Arabidopsis thaliana RPS10A (Small ribosomal subunit protein eS10z) [Q9SW09]

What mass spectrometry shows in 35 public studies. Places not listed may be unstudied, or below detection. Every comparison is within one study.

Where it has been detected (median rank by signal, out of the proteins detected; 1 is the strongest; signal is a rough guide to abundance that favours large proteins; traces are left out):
- cell suspension culture — #380 of 4800 (1 study)
- seedling — #580 of 4200 (14 studies, middle half 380 to 1600)
- rosette — #590 of 3800 (3 studies, 370 to 740)
- seedling (Arabidopsis thaliana with Actinacidiphila cocklensis) — #600 of 2400 (1 study)
- seedling (Arabidopsis thaliana with Actinacidiphila bryophytorum) — #650 of 2400 (1 study)
- root — #1200 of 6600 (5 studies, 430 to 2700)
- embryo — #760 of 1900 (1 study)
- seed — #1700 of 7800 (1 study)
- whole plant — #1300 of 4600 (5 studies, 210 to 3100)
- shoot — #1500 of 5200 (4 studies, 290 to 2100)
- mature pollen — #1400 of 3700 (1 study)

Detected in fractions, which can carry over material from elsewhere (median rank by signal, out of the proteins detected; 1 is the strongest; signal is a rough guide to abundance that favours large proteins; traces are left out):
- cell suspension culture, soluble fraction — #100 of 6000 (1 study)
- seed, monosomes — #260 of 6300 (1 study)
- seed, polysomes — #890 of 5300 (1 study)

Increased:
- seedlings of Arabidopsis thaliana Col-0 | gun1-101 clpc1 double mutant (20 days) vs wild type (11 days) | 1.7× (n=3)
- whole seedlings of Arabidopsis thaliana Col-0 grown 3 days in the dark | 48 h white light vs 0 h (etiolated) | 2.7× (n=3)
- whole seedlings of Arabidopsis thaliana Col-0 grown 3 days in the dark | 72 h white light vs 0 h (etiolated) | 2.5× (n=3)
- whole seedlings of Arabidopsis thaliana Col-0 grown 3 days in the dark | 96 h white light vs 0 h (etiolated) | 2.3× (n=3)
- seedlings of Arabidopsis thaliana Col-0 | 150 mM NaCl for 2 days vs untreated, in Col-0 | 1.9× (n=3)

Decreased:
- seeds of Arabidopsis thaliana accession Cvi-0 | imbibed (48 h) vs after-ripened seeds, monosomal fraction | 3.3× (n=3)
- seeds of Arabidopsis thaliana accession Cvi-0 vs seeds of Arabidopsis thaliana accession Col-0 | Cvi-0 vs Col-0, imbibed seeds, monosomal fraction | 15× (n=3)
- seeds of Arabidopsis thaliana accession Cvi-0 vs seeds of Arabidopsis thaliana accession Col-0 | Cvi-0 vs Col-0, imbibed seeds, polysomal fraction | 2.4× (n=3)
- 3-day-old Arabidopsis thaliana seedlings | bpg2 mutant with heterozygous uS10c deletion vs wild type | 1.5× (n=3)
- 6-day-old Arabidopsis thaliana Col-0 seedlings | lincomycin vs untreated, in Col-0 | 3.4× (n=3)
- 6-day-old Arabidopsis thaliana gun1-102 mutant seedlings | lincomycin vs untreated, in gun1-102 mutant | 3.4× (n=3)
- Arabidopsis thaliana plants | carbon starvation vs control with carbon, in atg5 knockout | 1.8× (n=4)

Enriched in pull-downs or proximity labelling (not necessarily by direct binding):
- oligo(dT) RNA interactome capture pull-downs from leaves of mature Arabidopsis thaliana Col-0 plants | UV crosslinked vs non-crosslinked oligo(dT) capture | quantified only in UV crosslinked (n=4)
- anti-HA immunoprecipitates from Arabidopsis thaliana seedlings | 3HA-FBW2 pull-down in ago1-27 mutant vs Col-0 control | quantified only in FBW2 in ago1-27 (n=4)